BT_0029, SusC homolog in Bacteroides thetaiotaomicron

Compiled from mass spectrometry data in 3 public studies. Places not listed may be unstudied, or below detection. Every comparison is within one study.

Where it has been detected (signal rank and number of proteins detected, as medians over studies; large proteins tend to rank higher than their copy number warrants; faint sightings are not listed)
- cultured cells: no. 1100 of 2200 (1 study)

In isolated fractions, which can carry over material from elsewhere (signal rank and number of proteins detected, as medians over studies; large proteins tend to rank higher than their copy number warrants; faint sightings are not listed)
- cultured cells, membranes: no. 880 of 3200 (1 study)

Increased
- glucose-6-phosphate dehydrogenase (BT1221) deletion vs wild type [outer membrane vesicles from cultures of Bacteroides thetaiotaomicron VPI-5482]: 3.9-fold (n=5)